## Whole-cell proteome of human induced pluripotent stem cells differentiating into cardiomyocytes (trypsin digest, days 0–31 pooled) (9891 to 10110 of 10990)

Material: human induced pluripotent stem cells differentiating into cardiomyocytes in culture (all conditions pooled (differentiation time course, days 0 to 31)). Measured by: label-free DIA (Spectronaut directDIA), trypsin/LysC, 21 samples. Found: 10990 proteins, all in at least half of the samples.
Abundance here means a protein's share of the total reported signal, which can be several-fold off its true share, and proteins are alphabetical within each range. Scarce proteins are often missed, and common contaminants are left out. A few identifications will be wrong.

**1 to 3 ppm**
Gene	Name
ACADL	Long-chain specific acyl-CoA dehydrogenase, mitochondrial
ACE	Angiotensin-converting enzyme
ACP5	Tartrate-resistant acid phosphatase type 5
ADAT1	tRNA-specific adenosine deaminase 1
ADGRV1	Adhesion G-protein coupled receptor V1
AKAP11	A-kinase anchor protein 11
AKNA	Microtubule organization protein AKNA
AMPD3	AMP deaminase 3
ANKRD1	Ankyrin repeat domain-containing protein 1
ANKRD13C	Ankyrin repeat domain-containing protein 13C
AP1AR	AP-1 complex-associated regulatory protein
ARHGAP33	Rho GTPase-activating protein 33
ARSG	Arylsulfatase G
ASB8	Ankyrin repeat and SOCS box protein 8
ASNSD1	Asparagine synthetase domain-containing protein 1
ATG10	Ubiquitin-like-conjugating enzyme ATG10
ATG4D	Cysteine protease ATG4D
BACE1	Beta-secretase 1
BACH2	Transcription regulator protein BACH2
BCAR3	Breast cancer anti-estrogen resistance protein 3
BMF	Bcl-2-modifying factor
CADM2	Cell adhesion molecule 2
CARD10	Caspase recruitment domain-containing protein 10
CASQ1	Calsequestrin-1
CCDC34	Coiled-coil domain-containing protein 34
CCND1	G1/S-specific cyclin-D1
CDK19	Cyclin-dependent kinase 19
CEP170	Centrosomal protein of 170 kDa
CEP72	Centrosomal protein of 72 kDa
CHST3	Carbohydrate sulfotransferase 3
CLTCL1	Clathrin heavy chain 2
CNKSR2	Connector enhancer of kinase suppressor of ras 2
COQ10B	Coenzyme Q-binding protein COQ10 homolog B, mitochondrial
CPLX1	Complexin-1
CRIM1	Cysteine-rich motor neuron 1 protein
CRPPA	D-ribitol-5-phosphate cytidylyltransferase
CSGALNACT2	Chondroitin sulfate N-acetylgalactosaminyltransferase 2
CUX2	Homeobox protein cut-like 2
CYP7B1	Cytochrome P450 7B1
DLC1	Rho GTPase-activating protein 7
DLL1	Delta-like protein 1
DNAJC18	DnaJ homolog subfamily C member 18
DUSP14	Dual specificity protein phosphatase 14
DUSP16	Dual specificity protein phosphatase 16
DUSP9	Dual specificity protein phosphatase 9
EDEM1	ER degradation-enhancing alpha-mannosidase-like protein 1
EEF2KMT	Protein-lysine N-methyltransferase EEF2KMT
EEIG1	Early estrogen-induced gene 1 protein
EFCAB2	Dynein regulatory complex protein 8
EFCAB7	EF-hand calcium-binding domain-containing protein 7
EGFR	Receptor protein-tyrosine kinase
ELAVL4	ELAV-like protein
ENST00000339446_11	
ENST00000427257_7	
ENTREP1	Endosomal transmembrane epsin interactor 1
EPHB6	Ephrin type-B receptor 6
F2R	Proteinase-activated receptor 1
F2RL1	Proteinase-activated receptor 2
FAR2	Fatty acyl-CoA reductase 2
FEM1A	Protein fem-1 homolog A
FGF13	Fibroblast growth factor 13
FGGY	FGGY carbohydrate kinase domain-containing protein
FLRT2	Leucine-rich repeat transmembrane protein FLRT2
FRY	Protein furry homolog
GALNT13	Polypeptide N-acetylgalactosaminyltransferase 13
GINM1	Glycoprotein integral membrane protein 1
GRK5	G protein-coupled receptor kinase 5
GXYLT2	Glucoside xylosyltransferase 2
HAPSTR1	HUWE1-associated protein modifying stress responses 1
HAS3	Hyaluronan synthase 3
HINFP	Histone H4 transcription factor
HMCN2	Hemicentin-2
HMGXB3	HMG domain-containing protein 3
HNF1B	Hepatocyte nuclear factor 1-beta
HSPA12B	Heat shock 70 kDa protein 12B
INHBE	Inhibin beta E chain
IRAK1BP1	Interleukin-1 receptor-associated kinase 1-binding protein 1
IRX3	Iroquois-class homeodomain protein IRX-3
JAG2	Protein jagged-2
KAT2B	Histone acetyltransferase KAT2B
KCNH2	Voltage-gated inwardly rectifying potassium channel KCNH2
KDELR1	ER lumen protein-retaining receptor 1
KIF21B	Kinesin-like protein KIF21B
KIF27	Kinesin-like protein KIF27
KIFC3	Kinesin-like protein KIFC3
KIZ	Centrosomal protein kizuna
KLHDC2	Kelch domain-containing protein 2
KLHDC7A	Kelch domain-containing protein 7A
LFNG	Beta-1,3-N-acetylglucosaminyltransferase lunatic fringe
LIX1	Protein limb expression 1 homolog
LIX1L	LIX1-like protein
LOC730098	HCG2040265, isoform CRA_a
LPAR1	Lysophosphatidic acid receptor 1
LRRC75A	Leucine-rich repeat-containing protein 75A
LRRC8B	Volume-regulated anion channel subunit LRRC8B
LRRN2	Leucine-rich repeat neuronal protein 2
MAP7D2	MAP7 domain-containing protein 2
MSTRG.22290.7_22	
MSTRG.3979.8_10	
MTF1	Metal regulatory transcription factor 1
MTMR7	Phosphatidylinositol-3-phosphate phosphatase MTMR7
MYCN	N-myc proto-oncogene protein
NEURL1B	E3 ubiquitin-protein ligase NEURL1B
NEURL2	Neuralized-like protein 2
NR1H2	Oxysterols receptor LXR-beta
NRXN1	Neurexin-1
NUAK1	NUAK family SNF1-like kinase 1
OAZ1	Ornithine decarboxylase antizyme 1
OPTN	Optineurin
OTUB2	Ubiquitin thioesterase OTUB2
PAQR9	Membrane progestin receptor epsilon
PARD3B	Partitioning defective 3 homolog B
PCDHB14	Protocadherin beta-14
PCDHB16	Protocadherin beta-16
PCSK6	Proprotein convertase subtilisin/kexin type 6
PGBD1	PiggyBac transposable element-derived protein 1
PHLDB3	Pleckstrin homology-like domain family B member 3
PIGR	Polymeric immunoglobulin receptor
PLEKHH2	Pleckstrin homology domain-containing family H member 2
PNCK	Calcium/calmodulin-dependent protein kinase type 1B
POC1B	POC1 centriolar protein homolog B
PODXL2	Podocalyxin-like protein 2
POLGARF	POLG alternative reading frame
POU3F1	POU domain, class 3, transcription factor 1
PPM1K	Protein phosphatase Mn(2+)-dependent 1K
PPRC1	Peroxisome proliferator-activated receptor gamma coactivator-related protein 1
PRELP	Prolargin
PRRT1B	Proline rich transmembrane protein 1B
PRSS35	Inactive serine protease 35
PTGS1	Prostaglandin G/H synthase 1
PTPN18	Tyrosine-protein phosphatase non-receptor type 18
PTPN5	Tyrosine-protein phosphatase non-receptor type 5
PUS10	tRNA pseudouridine synthase Pus10
RAD51D	DNA repair protein RAD51 homolog 4
RARB	Retinoic acid receptor beta
RBBP8	DNA endonuclease RBBP8
RBFOX1	RNA binding protein fox-1 homolog 1
RBL1	Retinoblastoma-like protein 1
REV3L	DNA polymerase zeta catalytic subunit
RHOD	Rho-related GTP-binding protein RhoD
RHOH	Rho-related GTP-binding protein RhoH
RIMKLA	N-acetylaspartylglutamate synthase A
RIMS2	Regulating synaptic membrane exocytosis 2
RNF19A	E3 ubiquitin-protein ligase RNF19A
RNF207	RING finger protein 207
SCUBE1	Signal peptide, CUB and EGF-like domain-containing protein 1
SEMA3E	Semaphorin-3E
SGK3	Serine/threonine-protein kinase Sgk3
SH3GL2	Endophilin-A1
SH3RF1	E3 ubiquitin-protein ligase SH3RF1
SIK2	Serine/threonine-protein kinase SIK2
SLC25A30	Kidney mitochondrial carrier protein 1
SLC25A33	Solute carrier family 25 member 33
SLC35B1	Solute carrier family 35 member B1
SLC7A11	Cystine/glutamate transporter
SMOC1	SPARC-related modular calcium-binding protein 1
SMOX	Spermine oxidase
SOS2	Son of sevenless homolog 2
SOX5	Transcription factor SOX-5
SUSD1	Sushi domain-containing protein 1
SWI5	DNA repair protein SWI5 homolog
SYT13	Synaptotagmin-13
TAC3	Tachykinin-3
TC2N	Tandem C2 domains nuclear protein
TEF	Thyrotroph embryonic factor
TFPI2	Tissue factor pathway inhibitor 2
TLL2	Tolloid-like protein 2
TMC7	Transmembrane channel-like protein 7
TMEM132B	Transmembrane protein 132B
TMEM47	Transmembrane protein 47
TMPRSS11E	Transmembrane protease serine 11E
TRIM38	E3 ubiquitin-protein ligase TRIM38
TRMT10A	tRNA methyltransferase 10 homolog A
TROAP	Tastin
TSNARE1	t-SNARE domain containing 1
TTC7A	Tetratricopeptide repeat protein 7A
TUB	Tubby protein homolog
UNC5D	Netrin receptor UNC5D
USHBP1	Harmonin-binding protein USHBP1
USP2	Ubiquitin carboxyl-terminal hydrolase 2
USP21	Ubiquitin carboxyl-terminal hydrolase 21
USP53	Ubiquitin carboxyl-terminal hydrolase 53
VASH1	Tubulinyl-Tyr carboxypeptidase 1
VCPKMT	Protein N-lysine methyltransferase METTL21D
WNT8A	Protein Wnt-8a
WSCD1	Sialate:O-sulfotransferase 1
YDJC	Carbohydrate deacetylase
ZBTB16	Zinc finger and BTB domain-containing protein 16
ZBTB46	Zinc finger and BTB domain-containing protein 46
ZDHHC6	Palmitoyltransferase ZDHHC6
ZFP90	Zinc finger protein 90 homolog
ZFX	Zinc finger X-chromosomal protein
ZIC1	Zinc finger protein ZIC 1
ZMAT1	Zinc finger matrin-type protein 1
ZNF160	Zinc finger protein 160
ZNF17	Zinc finger protein 17
ZNF177	Zinc finger protein 177
ZNF212	Zinc finger protein 212
ZNF227	Zinc finger protein 227
ZNF234	Zinc finger protein 234
ZNF239	Zinc finger protein 239
ZNF267	Zinc finger protein 267
ZNF276	Zinc finger protein 276
ZNF280B	Zinc finger protein 280B
ZNF33A	Zinc finger protein 248
ZNF347	Zinc finger protein 347
ZNF43	Zinc finger protein 43
ZNF433	Zinc finger protein 433
ZNF436	Zinc finger protein 436
ZNF526	Zinc finger protein 526
ZNF555	Zinc finger protein 555
ZNF562	Zinc finger protein 562
ZNF587B	Zinc finger protein 587B
ZNF614	Zinc finger protein 614
ZNF71	Zinc finger protein 71
ZNF772	Zinc finger protein 772
ZNF773	Zinc finger protein 773
ZNF84	Zinc finger protein 84
ZSCAN31	Zinc finger and SCAN domain-containing protein 31
ZSWIM3	Zinc finger SWIM domain-containing protein 3